## Klebsiella pneumoniae ybiV (Conserved protein, phophatase-like domain)

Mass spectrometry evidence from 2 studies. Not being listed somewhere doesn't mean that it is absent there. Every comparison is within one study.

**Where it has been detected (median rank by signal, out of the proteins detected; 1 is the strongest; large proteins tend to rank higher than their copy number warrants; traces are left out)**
  cultured cells; no. 1100 of 1900 (2 studies, 1100 to 1200)

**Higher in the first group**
  PaDBS1R1-resistant Klebsiella pneumoniae grown in LB medium vs PaDBS1R1-sensitive Klebsiella pneumoniae grown in LB medium; resistant vs sensitive strain, both grown with 5.8 µmol/L PaDBS1R1: 1.7× (n=3)

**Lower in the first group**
  PaDBS1R1-sensitive Klebsiella pneumoniae grown in LB medium; PaDBS1R1 (5.8 µmol/L) vs untreated, in sensitive strain: 1.7× (n=3)